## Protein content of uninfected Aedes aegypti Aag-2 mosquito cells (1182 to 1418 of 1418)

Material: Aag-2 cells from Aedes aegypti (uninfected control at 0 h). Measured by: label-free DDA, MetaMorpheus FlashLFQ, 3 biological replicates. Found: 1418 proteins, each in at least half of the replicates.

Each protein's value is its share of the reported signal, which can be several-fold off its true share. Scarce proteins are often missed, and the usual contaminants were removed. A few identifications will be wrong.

| Gene | Name | Abundance (ppm) | Detected in |
| --- | --- | --- | --- |
| 110678058 | Bacterial surface antigen (D15) domain-containing protein | 94 | 2/3 |
| 2.368772e+07 | Elongation factor 1-alpha | 94 | 2/3 |
| 5567637 | Short-chain dehydrogenase | 94 | 2/3 |
| 5580042 | AAA domain-containing protein | 94 | 3/3 |
| 5579966 | Nuclear pore complex protein Nup96 | 93 | 3/3 |
| 5570127 | F14p3.9 protein (auxin transport protein) | 93 | 2/3 |
| 5574245 | Dynein light intermediate chain | 92 | 2/3 |
| 5568802 | Uncharacterized protein | 92 | 2/3 |
| 5569287 | E3 ubiquitin-protein ligase trim33 | 92 | 3/3 |
| 5568014 | Uncharacterized protein | 91 | 3/3 |
| AAEL001169 | Ribosome biogenesis protein BOP1 homolog | 91 | 3/3 |
| 5569486 | Mitochondrial ribosomal protein, S29, putative | 91 | 2/3 |
| 5572374 | Xaa-pro aminopeptidase | 90 | 3/3 |
| 5575752 | Uncharacterized protein | 90 | 2/3 |
| 5564725 | Protein kinase domain-containing protein | 90 | 3/3 |
| 5568213 | Protein detached | 90 | 2/3 |
| 5572853 | Uncharacterized protein | 90 | 2/3 |
| 5574213 | G_PROTEIN_RECEP_F2_4 domain-containing protein | 89 | 2/3 |
| 5579184 | Vacuolar protein sorting-associated protein 11 homolog | 89 | 2/3 |
| 5577272 | Coatomer subunit zeta | 89 | 3/3 |
| 5575621 | Oxysterol-binding protein | 88 | 2/3 |
| 5576937 | Ribosomal RNA-processing protein 4 | 88 | 3/3 |
| 5578827 | Uncharacterized protein | 88 | 2/3 |
| 5575410 | Mitochondrial ribosomal protein, S30, putative | 88 | 3/3 |
| 5570650 | AP-3 complex subunit delta | 87 | 3/3 |
| 5575496 | FACT complex subunit | 87 | 3/3 |
| 5569081 | Uncharacterized protein | 87 | 2/3 |
| 5567647 | Uncharacterized protein | 87 | 3/3 |
| 5571304 | BZIP domain-containing protein | 87 | 2/3 |
| AaeL_AAEL011340 | U1 small nuclear ribonucleoprotein 70 kDa | 86 | 2/3 |
| 5574745 | 116 kDa U5 small nuclear ribonucleoprotein component | 86 | 3/3 |
| 5579105 | Uncharacterized protein | 85 | 2/3 |
| GST-2 | glutathione transferase | 85 | 2/3 |
| 5576163 | Protein O-GlcNAc transferase | 84 | 3/3 |
| 1.106758e+08 | GRIP domain-containing protein | 84 | 2/3 |
| KAT | Kynurenine aminotransferase | 84 | 2/3 |
| 5567983 | Glycine rich RNA binding protein, putative | 83 | 3/3 |
| 5577097 | Nuclear pore complex protein Nup85 | 83 | 2/3 |
| 5571584 | Synaptotagmin, putative | 83 | 3/3 |
| 5564635 | Unconventional myosin-IXb | 83 | 2/3 |
| 5565910 | Cell cycle control protein cwf22 | 83 | 2/3 |
| 5576072 | Anoctamin | 83 | 2/3 |
| 5579027 | ClpX-type ZB domain-containing protein | 83 | 3/3 |
| 5568011 | Lon protease homolog, mitochondrial | 83 | 3/3 |
| 5567988 | Phosphorylase b kinase regulatory subunit | 83 | 2/3 |
| 5570531 | Coronin | 83 | 2/3 |
| AaeL_AAEL009847 | AAEL009847-PA | 82 | 3/3 |
| 5574288 | Condensin, XCAP-G'-subunit, putative | 82 | 2/3 |
| 5570653 | Surfeit 4 cargo protein | 80 | 2/3 |
| AaeL_AAEL005046 | AAEL005046-PA | 79 | 3/3 |
| A0A0P6K148 | Tyrosine-protein kinase | 78 | 3/3 |
| 5579632 | SH3 domain-containing protein | 78 | 2/3 |
| 5570996 | Uncharacterized protein | 78 | 2/3 |
| 5566538 | Uncharacterized protein | 78 | 2/3 |
| 5567353 | G domain-containing protein | 77 | 2/3 |
| 5572563 | SAP domain-containing protein | 77 | 2/3 |
| 5573975 | Uncharacterized protein | 76 | 2/3 |
| 5571505 | Dual specificity mitogen-activated protein kinase kinase MAPKK | 76 | 2/3 |
| 5567758 | Uncharacterized protein | 76 | 2/3 |
| 5564957 | dipeptidase E | 76 | 2/3 |
| A0A0P6IVB5 | DRB sensitivity-inducing factor large subunit | 76 | 2/3 |
| 5579658 | Small-subunit processome Utp12 domain-containing protein | 76 | 3/3 |
| 5565739 | Helicase | 76 | 3/3 |
| 5579897 | Short-chain dehydrogenase | 75 | 2/3 |
| 5566123 | Laminin gamma 1 chain | 75 | 2/3 |
| 5569441 | HEAT repeat-containing protein 1 | 75 | 2/3 |
| 5573813 | PX domain-containing protein | 75 | 2/3 |
| 5569463 | Uncharacterized protein | 74 | 2/3 |
| 5578374 | Oxidoreductase | 74 | 2/3 |
| 2.368741e+07 | Disks large 1 tumor suppressor protein | 74 | 2/3 |
| AAEL009908 | Glutamyl-tRNA(Gln) amidotransferase subunit B, mitochondrial | 73 | 3/3 |
| 23687919 | Peptidase M14 domain-containing protein | 73 | 2/3 |
| 5568081 | Vacuolar ATP synthase subunit h | 73 | 2/3 |
| 110678069 | glutathione transferase | 72 | 2/3 |
| 5565891 | serine C-palmitoyltransferase | 72 | 3/3 |
| 5574100 | COP9 signalosome complex subunit 3 | 71 | 2/3 |
| 5573965 | Uncharacterized protein | 71 | 2/3 |
| 5564999 | Polypeptide N-acetylgalactosaminyltransferase | 71 | 2/3 |
| AaeL_AAEL014071 | AAEL014071-PA | 71 | 2/3 |
| 5569568 | Mitochondrial ribosomal protein, L40, putative | 71 | 2/3 |
| 5571262 | J domain-containing protein | 70 | 2/3 |
| AaeL_AAEL004183 | AAEL004183-PA | 70 | 2/3 |
| 5572625 | Ge1_WD40 domain-containing protein | 68 | 3/3 |
| 5570839 | TraB, putative | 68 | 2/3 |
| 5563588 | Bystin | 68 | 2/3 |
| 5575411 | Nonsense-mediated mRNA decay protein 1 (rent1) | 68 | 2/3 |
| 5575941 | Ribosome biogenesis regulatory protein | 67 | 2/3 |
| 5572377 | ethanolamine kinase | 67 | 2/3 |
| 5579025 | Methylmalonyl-CoA carboxyltransferase 12S subunit, putative | 67 | 2/3 |
| 5567108 | Translation initiation factor eif-2b beta subunit | 67 | 2/3 |
| 5570325 | Uncharacterized protein | 67 | 3/3 |
| 5565654 | RNA helicase | 67 | 2/3 |
| 5574502 | Coiled-coil domain-containing protein 43 | 67 | 2/3 |
| 5567061 | Structural maintenance of chromosomes protein | 67 | 2/3 |
| 5571907 | NADH dehydrogenase [ubiquinone] 1 alpha subcomplex subunit 9, mitochondrial | 66 | 3/3 |
| 5572082 | Glutamine--fructose-6-phosphate transaminase (isomerizing) | 66 | 2/3 |
| 5568500 | Ubiquitination factor E4 | 66 | 2/3 |
| 5567277 | E3 ubiquitin-protein ligase hyd | 66 | 2/3 |
| 5567179 | Polynucleotide phosphorylase 1 | 66 | 3/3 |
| 110681523 | Sm protein F | 65 | 2/3 |
| 5574518 | U5 small nuclear ribonucleoprotein 200 kDa helicase | 65 | 2/3 |
| 5572347 | Uncharacterized protein | 65 | 2/3 |
| AaeL_AAEL006311 | AAEL006311-PA | 65 | 3/3 |
| 5567301 | Condensin complex subunit 2 | 65 | 2/3 |
| 5574292 | 26S proteasome non-ATPase regulatory subunit 5 | 65 | 2/3 |
| 5565141 | Nicastrin | 64 | 2/3 |
| 5568315 | Uncharacterized protein | 64 | 2/3 |
| 5570592 | Ankyrin_rpt-contain_dom domain-containing protein | 64 | 3/3 |
| 5570310 | ADP-ribosylhydrolase ARH3 | 63 | 2/3 |
| 5580023 | Brg-1 associated factor | 63 | 2/3 |
| 5566724 | 3'-phosphoadenosine-5'-phosphosulfate synthase | 63 | 2/3 |
| 5576044 | LRRK2 ARM repeat domain-containing protein | 63 | 2/3 |
| 5565132 | MPN domain-containing protein | 63 | 3/3 |
| 5564186 | TIR domain-containing protein | 63 | 2/3 |
| 5568326 | non-specific serine/threonine protein kinase | 62 | 2/3 |
| 5574960 | Vacuolar protein-sorting-associated protein 36 | 62 | 3/3 |
| 5567528 | Deoxyhypusine hydroxylase | 62 | 2/3 |
| 5579651 | Calpain 4, 6, 7, invertebrate | 62 | 3/3 |
| 5570522 | Mcl1_mid domain-containing protein | 62 | 2/3 |
| 5575824 | Uncharacterized protein | 62 | 2/3 |
| 5563849 | ADP-ribosylation factor-like protein 1 | 62 | 2/3 |
| 5564027 | Uncharacterized protein | 61 | 2/3 |
| 5573654 | Trifunctional purine biosynthetic protein adenosine-3 | 61 | 2/3 |
| 5577203 | Guanine nucleotide exchange factor | 61 | 2/3 |
| 5564380 | Uncharacterized protein | 61 | 2/3 |
| 5578743 | Laminin beta-2 chain | 61 | 2/3 |
| 5569118 | Protein-serine/threonine kinase | 60 | 2/3 |
| 5579796 | Uncharacterized protein | 60 | 3/3 |
| 5569999 | Polybromo-1 | 60 | 2/3 |
| 5579867 | TAFH domain-containing protein | 60 | 2/3 |
| 5571718 | CSD domain-containing protein | 60 | 2/3 |
| AaeL_AAEL013438 | AAEL013438-PA | 60 | 2/3 |
| 5565954 | Uncharacterized protein | 60 | 3/3 |
| 5566495 | Oxoglutarate dehydrogenase (succinyl-transferring) | 59 | 2/3 |
| 5579800 | Non-specific serine/threonine protein kinase | 58 | 2/3 |
| 5569649 | Uncharacterized protein | 58 | 2/3 |
| 5565916 | Round spermatid basic protein 1-like protein | 58 | 2/3 |
| 5573058 | Uncharacterized protein | 58 | 2/3 |
| 5576263 | PUM-HD domain-containing protein | 58 | 3/3 |
| AaeL_AAEL009042 | Ubiquitin fusion degradation protein 1 homolog | 57 | 2/3 |
| 5572501 | Signal recognition particle receptor subunit beta | 56 | 2/3 |
| 5565981 | Glycylpeptide N-tetradecanoyltransferase | 56 | 2/3 |
| 5567898 | AB hydrolase-1 domain-containing protein | 56 | 2/3 |
| 5573575 | ZAD domain-containing protein | 56 | 2/3 |
| AaeL_AAEL002818 | U2 snRNP auxiliary factor large subunit | 55 | 2/3 |
| 5572889 | FeS_assembly_P domain-containing protein | 55 | 2/3 |
| 5570448 | Major facilitator superfamily (MFS) profile domain-containing protein | 54 | 2/3 |
| 5568050 | Nucleoporin, p88, putative | 54 | 2/3 |
| 5566958 | Cleavage stimulation factor | 54 | 2/3 |
| 5573625 | Serine palmitoyltransferase 1 | 54 | 2/3 |
| 5579205 | Allantoate amidinohydrolase | 54 | 2/3 |
| A0A0P6IVH0 | Putative dna repair protein | 53 | 2/3 |
| 5566610 | Clustered mitochondria protein homolog | 53 | 2/3 |
| 5574507 | Uncharacterized protein | 53 | 2/3 |
| 5572468 | Juvenile hormone-inducible protein, putative | 52 | 2/3 |
| 5564252 | Ubiquinone biosynthesis monooxygenase COQ6, mitochondrial | 52 | 2/3 |
| A0A0P6IW68 | Putative fad-dependent oxidoreductase | 51 | 2/3 |
| 5563625 | Proteasome assembly chaperone 2 | 51 | 2/3 |
| 5565943 | Uncharacterized protein | 51 | 2/3 |
| 5573790 | Translocon Sec61/SecY plug domain-containing protein | 50 | 2/3 |
| 5568056 | YLP motif-containing protein 1 | 50 | 2/3 |
| 5578223 | RING-type E3 ubiquitin transferase | 50 | 2/3 |
| 5569279 | Uncharacterized protein | 50 | 2/3 |
| 5568156 | E3 ubiquitin-protein ligase listerin | 50 | 2/3 |
| 5575964 | Ubiquitin carboxyl-terminal hydrolase | 50 | 2/3 |
| 5569090 | Proteasome assembly chaperone 1 | 50 | 2/3 |
| 5565894 | Serine/threonine-protein kinase TOR | 50 | 2/3 |
| 1.106762e+08 | Uncharacterized protein | 50 | 2/3 |
| 5580265 | FoP_duplication domain-containing protein | 49 | 2/3 |
| 5578093 | Structural maintenance of chromosomes protein | 49 | 2/3 |
| 5578178 | 39S ribosomal protein L50, mitochondrial | 49 | 2/3 |
| 5566195 | Uncharacterized protein | 49 | 2/3 |
| 5573178 | Disulfide oxidoreductase | 48 | 2/3 |
| 5572444 | Thioredoxin domain-containing protein | 48 | 2/3 |
| 5569738 | Cytochrome b-c1 complex subunit 7 | 48 | 2/3 |
| 5572447 | DNA-directed RNA polymerase subunit | 47 | 3/3 |
| 5575716 | Alpha-1,3/1,6-mannosyltransferase ALG2 | 47 | 2/3 |
| 5564855 | ATG11 domain-containing protein | 46 | 3/3 |
| 5563914 | Enoyl-[acyl-carrier-protein] reductase, mitochondrial | 46 | 3/3 |
| 5578345 | Uncharacterized protein | 46 | 2/3 |
| 5574875 | Protein-serine/threonine phosphatase | 45 | 2/3 |
| 5577010 | Poly(A)-specific ribonuclease | 45 | 2/3 |
| 5574874 | Uncharacterized protein | 45 | 2/3 |
| 5574701 | Palmitoyltransferase | 44 | 2/3 |
| 5567377 | Myotubularin | 44 | 2/3 |
| 5573621 | DNA-directed RNA polymerase subunit | 44 | 3/3 |
| 5576075 | NEDD8-activating enzyme E1 catalytic subunit | 43 | 2/3 |
| 5578731 | Paraplegin | 42 | 2/3 |
| 5572956 | Uncharacterized protein | 42 | 2/3 |
| 5567255 | ATP-binding cassette transporter | 41 | 2/3 |
| 5564923 | Amino acid transporter | 41 | 2/3 |
| 5578759 | Leukotriene A(4) hydrolase | 41 | 2/3 |
| 5572652 | Protein sly1 homolog | 40 | 2/3 |
| 5578822 | Phosphatidylinositol-binding clathrin assembly protein | 39 | 2/3 |
| 5578851 | USP domain-containing protein | 38 | 2/3 |
| 5564972 | Translocon Sec61/SecY plug domain-containing protein | 38 | 2/3 |
| 5575831 | Protease m1 zinc metalloprotease | 38 | 2/3 |
| AAEL011360 | Glutamyl-tRNA(Gln) amidotransferase subunit C, mitochondrial | 37 | 2/3 |
| 5575201 | Putative cop9 signalosome complex subunit | 37 | 2/3 |
| 5566846 | RAP domain-containing protein | 37 | 2/3 |
| 5573219 | RNA helicase | 36 | 2/3 |
| 5578101 | Signal peptidase complex subunit 2 | 36 | 2/3 |
| 5563575 | Phosphoenolpyruvate carboxykinase (GTP) | 36 | 2/3 |
| 5568944 | sn-1-specific diacylglycerol lipase ABHD11 | 36 | 2/3 |
| 5569093 | Pseudouridylate synthase 1 homolog | 35 | 2/3 |
| 5578366 | Parafibromin | 35 | 2/3 |
| 110675184 | Aquaporin | 35 | 2/3 |
| 5566976 | RNA helicase | 34 | 2/3 |
| 5566081 | 39S ribosomal protein L11, mitochondrial | 34 | 2/3 |
| 5580053 | Uncharacterized protein | 33 | 2/3 |
| 5572230 | Golgi-specific brefeldin a-resistance factor | 32 | 2/3 |
| 5573441 | Oxysterol-binding protein related protein (ORP8) | 31 | 2/3 |
| 5576713 | RRM domain-containing protein | 30 | 2/3 |
| 5563848 | DNA polymerase | 29 | 2/3 |
| 5566141 | Uncharacterized protein | 29 | 2/3 |
| 5572754 | non-specific serine/threonine protein kinase | 28 | 2/3 |
| 5565617 | Adipocyte plasma membrane-associated protein | 28 | 2/3 |
| 5564078 | Uncharacterized protein | 28 | 2/3 |
| AAEL010326 | Phosphotriesterase-related protein | 27 | 2/3 |
| 1.106785e+08 | Endoplasmic reticulum chaperone BIP | 27 | 2/3 |
| 5578301 | Ras-related protein Rab, putative | 27 | 2/3 |
| 110681451 | Serine/threonine-protein phosphatase 2A activator | 27 | 2/3 |
| 5566397 | General transcription factor TFIIB | 27 | 2/3 |
| 5577747 | Nucleolar GTP-binding protein 2 | 26 | 2/3 |
| 5577655 | Uncharacterized protein | 26 | 3/3 |
| AaeL_AAEL014525 | Mitochondrial assembly of ribosomal large subunit protein 1 | 24 | 2/3 |
| 5573830 | Mitochondrial ATP synthase F chain | 21 | 2/3 |
| AaeL_AAEL008459 | AAEL008459-PA | 21 | 2/3 |
| AaeL_AAEL010453 | AAEL010453-PA | 20 | 2/3 |
| 5577697 | SMK-1 domain-containing protein | 18 | 2/3 |
| 5569111 | THAP-type domain-containing protein | 18 | 2/3 |
| 1.106798e+08 | Histone H2A | 13 | 2/3 |
| 5577439 | Serine/threonine-protein phosphatase | 12 | 2/3 |
| 5571875 | Formin-like protein | 11 | 2/3 |
| 1.106808e+08 | Peptidyl-prolyl cis-trans isomerase | 9.9 | 2/3 |
| 5571832 | Uncharacterized protein | 8.8 | 2/3 |
| AaeL_AAEL013613 | Pyruvate dehydrogenase E1 component subunit alpha | 7.4 | 2/3 |